## RS3, DNA-(apurinic or apyrimidinic site) lyase in Salmo salar

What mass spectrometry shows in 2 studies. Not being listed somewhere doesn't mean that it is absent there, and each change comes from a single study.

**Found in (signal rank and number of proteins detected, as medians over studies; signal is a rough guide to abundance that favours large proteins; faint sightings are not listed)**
pituitary gland — #710 of 9400 (1 study)
skin mucus — #350 of 860 (1 study)
telencephalon — #1500 of 9700 (1 study)
medulla oblongata — #1800 of 9100 (1 study)
optic tectum — #2100 of 9400 (1 study)
cerebellum — #2600 of 9300 (1 study)